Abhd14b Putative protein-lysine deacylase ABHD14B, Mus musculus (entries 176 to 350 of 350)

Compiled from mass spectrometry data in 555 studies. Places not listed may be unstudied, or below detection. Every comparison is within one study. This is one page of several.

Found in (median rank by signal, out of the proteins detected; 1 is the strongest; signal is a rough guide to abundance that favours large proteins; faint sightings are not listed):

* marginal zone B cells	no. 2600 of 4900 (1 study)
* splenic marginal zone B cells	no. 2600 of 4900 (1 study)
* primary myoblasts	no. 2900 of 6000 (1 study)
* Hoxb8-derived neutrophils	no. 2300 of 3900 (1 study)
* dorsal root ganglion	no. 3300 of 7900 (3 studies, 2700 to 3700)
* iKras PDAC cells	no. 2700 of 5100 (1 study)
* hippocampal CA pyramidal cell layer	no. 2400 of 3800 (1 study)
* cerebral cortex	no. 3200 of 6700 (8 studies, middle half 2400 to 3800)
* cortico-hippocampal neurons	no. 2400 of 4000 (1 study)
* Hoxb8 progenitor cells	no. 2700 of 4800 (1 study)
* immortalized macrophages	no. 2700 of 4900 (1 study)
* BV-2 cells	no. 3200 of 6200 (3 studies, 1900 to 3700)
* J774A.1 cells	no. 3100 of 5900 (1 study)
* prefrontal cortex	no. 3200 of 6200 (3 studies, 2900 to 3500)
* femur	no. 2500 of 3700 (2 studies, 680 to 4200)
* lineage-negative bone marrow cells	no. 2600 of 4000 (1 study)
* LLC cells	no. 3100 of 5500 (1 study)
* CD4+ T cells	no. 3200 of 5600 (3 studies, 2400 to 3400)
* dentate gyrus granule cell layer	no. 2600 of 3700 (1 study)
* lung fibroblasts	no. 3700 of 7100 (1 study)
* ML-1 cells	no. 3800 of 7100 (1 study)
* B16-F10 cells	no. 3800 of 7400 (1 study)
* B cells	no. 3700 of 6800 (2 studies, 3300 to 4000)
* kidney medullary cells	no. 2900 of 4200 (1 study)
* neuroblastoma tumor	no. 4100 of 8200 (2 studies, 2900 to 5200)
* forearm bone	no. 3600 of 6400 (1 study)
* hematopoietic progenitor cells	no. 3700 of 6600 (1 study)
* cortical astrocytes	no. 3700 of 6500 (1 study)
* MutuDC cells	no. 3800 of 6400 (1 study)
* mIMCD3 cells	no. 3500 of 5400 (1 study)
* diaphragm	no. 3700 of 6100 (1 study)
* blood myeloid cells	no. 3700 of 6000 (1 study)
* B16 cells	no. 3700 of 5600 (1 study)
* E0771 cells	no. 3900 of 6000 (1 study)
* embryonic stem cells	no. 4000 of 6400 (4 studies, 1300 to 4500)
* spinal cord stem cell cultures	no. 4500 of 7700 (1 study)
* blood progenitor cells	no. 4800 of 8300 (1 study)
* spinal cord macrophages	no. 4900 of 8400 (1 study)
* pelvis	no. 4300 of 6100 (1 study)
* posterior presomitic mesoderm	no. 4800 of 7800 (1 study)
* N9 microglia	no. 4400 of 6300 (1 study)
* Th2 cells	no. 4900 of 7100 (1 study)
* spermatogonia	no. 5000 of 7300 (1 study)
* somites	no. 5200 of 7800 (1 study)
* anterior presomitic mesoderm	no. 5300 of 7800 (1 study)

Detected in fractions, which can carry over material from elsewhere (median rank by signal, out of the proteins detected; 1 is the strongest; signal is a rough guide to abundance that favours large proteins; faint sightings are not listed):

* kidney, nuclear extract	no. 15 of 7200 (1 study)
* liver, nuclear extract	no. 40 of 6500 (1 study)
* 8661 pancreatic cancer cells, culture medium	no. 110 of 2600 (1 study)
* liver, cytoplasm	no. 210 of 6600 (1 study)
* reprogrammed hepatocytes, culture medium	no. 110 of 1700 (1 study)
* primary hepatocytes, culture medium	no. 150 of 2900 (1 study)
* 9091 pancreatic cancer cells, culture medium	no. 150 of 2700 (1 study)
* pancreatic cancer cells, culture medium	no. 160 of 2800 (1 study)
* lung, nuclear extract	no. 390 of 7400 (1 study)
* liver, membranes	no. 320 of 3500 (1 study)
* hepatocytes, culture medium	no. 240 of 1400 (1 study)
* blood serum, VLDL	no. 220 of 960 (1 study)
* liver, mitochondria	no. 380 of 2300 (4 studies, 210 to 430)
* tail tendon, high salt/SDS extract	no. 280 of 1100 (1 study)
* kidney, extracted fraction	no. 460 of 2300 (1 study)
* gonadal white adipocytes, culture medium	no. 790 of 6900 (1 study)
* liver, extracellular matrix	no. 510 of 2800 (1 study)
* liver, extracellular vesicles	no. 360 of 1400 (1 study)
* liver, post-nuclear supernatant	no. 690 of 3800 (1 study)
* tail tendon, soluble fraction	no. 580 of 2600 (1 study)
* hippocampus, cytosol	no. 1300 of 7800 (1 study)
* mesothelial cells, cytosol	no. 960 of 4200 (1 study)
* retina photoreceptor segments, photoreceptor segments	no. 910 of 3000 (1 study)
* bone marrow, cytoplasm	no. 1400 of 7300 (1 study)
* cerebral cortex, cytosol	no. 1800 of 8200 (1 study)
* C2C12 cells, cytoplasm	no. 1900 of 6900 (1 study)
* brain microvessels, microvascular fragments	no. 2700 of 9100 (1 study)

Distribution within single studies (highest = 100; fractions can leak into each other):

* kidney 100, liver 81, brain 18
* kidney 100, lung 9, spleen 3, thymus 1
* microglia 100, BV-2 cells 82, cultured microglia 31
* kidney 100, liver 98, brain 12
* liver 100, kidney 63, large intestine 22, gonadal adipose tissue 20, down to bone marrow 4
* sciatic nerve 100, paw skin 64, dorsal root ganglion 32, dorsal spinal cord 30

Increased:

* trametinib plus nintedanib (3 days) vs untreated, in secreted proteins in concentrated culture supernatant of mouse 9091 pancreatic cancer cells: 2.9× (n=3)
* trametinib plus nintedanib (7 days) vs untreated, in secreted proteins in concentrated culture supernatant of mouse 9091 pancreatic cancer cells: 2.7× (n=3)
* rapamycin vs no rapamycin, both with anti-IgM + anti-CD40 + IL-4, in primary B cells from mouse lymph nodes, activated in culture: 2.2× (n=3)
* mTOR inhibitor (2 days) vs normal E4.5, in single pre-implantation mouse embryos: 2.5× (n=5)
* mTOR inhibitor (5 days) vs normal E4.5, in single pre-implantation mouse embryos: 4.6× (n=4)
* 4 weeks vs 1 week of age, in brain of C57BL/6J mice: 1.8× (n=9)
* Dot1l knockout vs wild type, in mouse CD8 T cells activated and expanded in culture for 8 days: 1.6× (n=4)
* SGC-0946 vs DMSO, in mouse CD8 T cells activated and expanded in culture for 8 days: 1.6× (n=4)
* day 3 vs day 0 of reprogramming, CYLD-deficient, in mouse embryonic fibroblasts and early iPSC colonies during reprogramming with Yamanaka factors: quantified only in KO day 3 (n=3)
* epiblast-like cells (48 h differentiation) vs naive embryonic stem cells, both wild type, in epiblast-like cells differentiated for 48 h from mouse J1 embryonic stem cells vs naive mouse J1 embryonic stem cells cultured in 2i/LIF: 1.8× (n=3)
* Elp3 knockout vs control, both DMSO, in mouse EPP2 pancreatic cancer cells with doxycycline-induced Cas9: 1.5× (n=5)
* Ctu1 knockout vs control, both with 50 nM rapamycin, in mouse EPP2 pancreatic cancer cells with doxycycline-induced Cas9: 1.9× (n=5)
* Elp3 knockout vs control, both with 50 nM rapamycin, in mouse EPP2 pancreatic cancer cells with doxycycline-induced Cas9: 1.7× (n=5)
* 50 nM rapamycin (40 h) vs DMSO in Ctu1 knockout cells, in mouse EPP2 pancreatic cancer cells with doxycycline-induced Cas9: 2× (n=5)
* 50 nM rapamycin (40 h) vs DMSO in Elp3 knockout cells, in mouse EPP2 pancreatic cancer cells with doxycycline-induced Cas9: 1.7× (n=5)
* differentiated enterocyte-like state (Wnt inhibition with IWP-2) vs crypt-like state (Wnt stimulation with CHIR99021), in mini-gut organoids grown from mouse Lgr5+ intestinal stem cells in Matrigel: 2.7× (n=3)
* differentiated (Wnt inhibition, IWP-2) vs crypt-like (Wnt stimulation, CHIR99021), in mini-gut organoids grown in Matrigel from mouse Lgr5+ intestinal stem cells: 2.7× (n=3)
* 4 weeks vs 1 week of age, in kidney of C57BL/6J mice: 3.1× (n=10)
* NPLC0393 vs no NPLC0393, both with CCl4, in liver of male C57BL/6 mice: 1.4× (n=3)
* high-fat diet vs chow diet, both vehicle-treated, in ultrapure mitochondria isolated from liver of adult male C57BL/6N mice on a high-fat diet vs ultrapure mitochondria isolated from liver of adult male C57BL/6N mice on a chow diet: 1.7× (n=3)
* 4 weeks vs 1 week of age, in liver of C57BL/6J mice: 1.9× (n=10)
* p62 T352A knock-in vs p62 wild type, both with hepatocyte Atg7 knockout, in cytoplasmic fraction of livers from 3-month-old C57BL/6 mice: 1.6×
* 450 mOsm/l medium vs 350 mOsm/l control, both at 37 °C, in quiescent primary lung fibroblasts from mice, grown to confluence in culture: 1.9× (n=2)
* IL-4 and IL-33 vs untreated, in cultured primary mouse mast cells: 1.6× (n=4)
* IgE, IL-4 and IL-33 vs untreated, in cultured primary mouse mast cells: 2.2× (n=4)
* Ndufs4 knockout vs non-targeting control, in allograft tumors of mouse melanoma cells grown in C57BL/6 mice: 1.5× (n=4)
* Mettl9 knockout vs wild type, in neural stem cells differentiated in culture from mouse E14 embryonic stem cells: 2.2× (n=3)
* rd10 retinal degeneration vs wild type, in retinas of young adult C57BL/6J mice raised in the dark until P28 then in cyclic light: 1.6× (n=6)
* 14-week-old vs 4-week-old females, in sciatic nerve of C57BL/6J mice: 1.7× (n=3)
* 4 weeks vs 1 week of age, in spleen of C57BL/6J mice: 2.6× (n=10)
* Mov10l1 conditional knockout vs littermate control, in testes of adult mice: 3.1× (n=5)

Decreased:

* high-fat diet vs regular chow diet, 6 months, in aorta of Ldlr-deficient mice: 1.8× (n=4)
* angiotensin II infusion vs no angiotensin II, in control mice, in whole aorta of Srf-floxed mice treated with tamoxifen: 1.6× (n=6)
* LPS + IL-4 stimulation vs naive, in primary B cells from mouse lymph nodes, activated in culture: 2.5× (n=3)
* activated vs naive, in primary B cells from mouse lymph nodes: 1.9× (n=3)
* LPS and IL-4 (24 h) vs naive, in CD19+ B cells sorted from lymph nodes of adult C57BL/6 mice: 1.8× (n=3)
* anti-CD40 + IL-4 (40 h) vs naive, in B cells purified from lymph nodes of adult C57BL/6 mice: 2.8× (n=3)
* anti-IgM (40 h) vs naive, in B cells purified from lymph nodes of adult C57BL/6 mice: 2.4× (n=3)
* anti-IgM + anti-CD40 (40 h) vs naive, in B cells purified from lymph nodes of adult C57BL/6 mice: 3.3× (n=3)
* anti-IgM + anti-CD40 + IL-4 (40 h) vs naive, in B cells purified from lymph nodes of adult C57BL/6 mice: 4× (n=3)
* anti-IgM + IL-4 (40 h) vs naive, in B cells purified from lymph nodes of adult C57BL/6 mice: 3.9× (n=3)
* L-carnitine vs none, both under mTOR inhibitor for 2 days, in single pre-implantation mouse embryos: 2.2× (n=5)
* FOXO inhibitor vs none, both under mTOR inhibitor for 2 days, in single pre-implantation mouse embryos: 1.8× (n=5)
* FOXO inhibitor vs none, both under mTOR inhibitor for 5 days, in single pre-implantation mouse embryos: 1.9× (n=4)
* Compound 27 Elovl1 inhibitor (7 days) vs vehicle, in membrane fraction of bone marrow cells from INR leukemic mice co-cultured with bone marrow endothelial cells: 2.5× (n=3)
* LPS (48 h) vs unchallenged, wild type mice, in bronchoalveolar lavage fluid of mice: 8.4×
* LPS (48 h) vs unchallenged, mannose receptor knockout mice, in bronchoalveolar lavage fluid of mice: 10×
* CD3/CD28 activation for 24 h vs non-stimulated, empty vector, in primary CD4+ T cells from mice transduced with an empty vector: 2.2× (n=4)
* CD3/CD28 activation for 48 h vs non-stimulated, empty vector, in primary CD4+ T cells from mice transduced with an empty vector: 1.9× (n=4)
* CD3/CD28 stimulation for 48 h vs not stimulated, Foxk1 knockout, in CD8+ T cells from wild-type mice: 4.3× (n=4)
* neonatal vs normal-hearing adult, in cochleae of male BALB/c mice vs cochleae of adult male BALB/c mice: 4.1× (n=3)
* wild-type C. rodentium-attached cells (6 dpi) vs uninfected, in EpCAM+ colonic epithelial cells sorted from distal colon of C57BL/6 mice: 4.1× (n=3)
* CRM12 C. rodentium-attached cells (6 dpi) vs uninfected, in EpCAM+ colonic epithelial cells sorted from distal colon of C57BL/6 mice: 3.5× (n=3)
* C. rodentium-attached vs non-attached cells, wild-type infection at 6 dpi, in EpCAM+ colonic epithelial cells sorted from distal colon of C57BL/6 mice: 1.8× (n=3)
* C. rodentium-attached vs non-attached cells, CRM12 infection at 6 dpi, in EpCAM+ colonic epithelial cells sorted from distal colon of C57BL/6 mice: 1.8× (n=3)
* CYLD-deficient vs wild-type, day 3 of reprogramming, in mouse embryonic fibroblasts and early iPSC colonies during reprogramming with Yamanaka factors: 1.9× (n=3)
* CYLD-deficient vs wild-type, day 4 of reprogramming, in mouse embryonic fibroblasts and early iPSC colonies during reprogramming with Yamanaka factors: 2.6× (n=3)
* 8 weeks high-fat diet vs 8 weeks regular chow, in epididymal visceral white adipose tissue of mice: 1.9× (n=5)
* 4 weeks high-fat diet then 4 weeks chow vs 8 weeks regular chow, in epididymal visceral white adipose tissue of mice: 3× (n=5)
* cardiac-specific Cox10 knockout vs wild type, in heart of young mice: 1.5× (n=5)
* LPS (24 h) vs untreated, in Kdm5b knockout cells, in immortalized adult-derived mouse microglial (IMG) cells: 1.6× (n=3)
* Pam3CSK4 (100 ng/mL, 6 h) vs untreated, in immortalized bone-marrow-derived macrophages from mice: 3.7× (n=3)
* wild-type Citrobacter rodentium infection vs uninfected, in intestinal epithelial cells isolated from the colon of mice: 1.8× (n=2)
* unilateral ureteral obstruction vs sham operation, in kidney of adult mice: 3.3× (n=5)
* AML1-ETO-driven vs MLL-AF9-driven leukemia, in leukemia stem cell-enriched GFP+Kit+ bone marrow cells from mice transplanted with LSK cells transduced with an oncogene: 2.4× (n=4)
* Slc6a6 (TauT) knockout vs wild type, in Lin-negative leukemia stem cells sorted from spleens of leukemic mice: 1.6× (n=5)
* DEN-induced tumor vs saline-treated liver, in mitochondria isolated from liver of adult C3H/HeJ mice: 3.1× (n=8)
* hepatocyte-specific HyD-LIR-Venus expression (Alb-Cre) vs HyD-LIR flox/flox control without Cre, in livers of 5-week-old HyD-LIR flox/flox mice: 1.7×
* CCl4 vs olive oil control, in liver of male C57BL/6 mice: 1.7× (n=3)
* MYC-driven hepatocellular carcinoma (MYC on) vs normal liver (MYC off), in liver of LAP-tTA/tetO-MYC mice: 3.8× (n=9)
* hepatocyte Tsc1 knockout with RagA GTP vs wild type, in livers of adult female mice after 24 h fasting: 1.4× (n=4)
* hepatocyte-specific Atg7 knockout vs control, in cytoplasmic fraction of livers from 3-month-old C57BL/6 mice: 1.7×
* bleomycin vs saline, in Vcan heterozygous mice, in lung tissue of mice: 1.5× (n=3)
* 24 h activation with anti-CD3/CD28 vs resting, young mice, in naive CD4+ T cells purified from spleens of mice: 3× (n=3)
* valinomycin vs vehicle, in mouse NIH-3T3 fibroblasts: 2.9× (n=3)
* Ptbp1 knockout vs wild type, in FACS-sorted preCFU-E progenitors (Lin- Sca-1- c-kit+ CD41- FcgRII/III- CD150+ CD105+) from mouse bone marrow: 6.5× (n=3)
* Ptbp1 knockout vs wild type, in FACS-sorted preMegE progenitors (Lin- Sca-1- c-kit+ CD41- FcgRII/III- CD150+ CD105-) from mouse bone marrow: 4.6× (n=3)
* skin incision vs sham, in skin of mice: 1.9× (n=3)
* high-fat diet vs control diet, in visceral white adipose tissue of adult male C57BL/6 mice: 1.9× (n=6)

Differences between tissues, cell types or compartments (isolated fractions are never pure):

* MoVes vs small EVs, in extracellular vesicles from mouse 4T1 breast cancer cells: 1.8× higher (n=3)
* abscess interface vs cortex, 10 days post infection, in Mus musculus: 13× lower (n=2)
* isolated brain endothelial cells vs full brain tissue, in Mus musculus: 5.5× higher (n=4)
* cTECs vs mTECs, in Mus musculus: 1.3× higher (n=3)
* kidney vs brain, in Mus musculus: 5.4× higher (n=2)
* kidney vs brain, in Mus musculus: 8.5× higher (n=2)
* kidney vs liver, ZT4, in Mus musculus nuclear extract: 1.6× higher (n=3)
* kidney vs liver, ZT7, in Mus musculus nuclear extract: 1.7× higher (n=3)
* abscess vs cortex, 4 days post infection, in Mus musculus: 3× lower (n=3)
* abscess vs cortex, 10 days post infection, in Mus musculus: 9.4× lower (n=2)
* liver vs brain, in Mus musculus: 4.4× higher (n=2)
* liver vs brain, in Mus musculus: 8.4× higher (n=2)
* lung vs kidney, in Mus musculus: 12× lower (n=3)
* lung vs liver, ZT7, in Mus musculus nuclear extract: 6.8× lower (n=3)
* lung vs liver, ZT10, in Mus musculus nuclear extract: 19× lower (n=3)
* pDC vs cDC1, in Mus musculus: 2.6× higher (n=4)
* pDC vs cDC2, in Mus musculus: 3.5× higher (n=4)
* thymus vs spleen, in Mus musculus: 2.9× lower (n=3)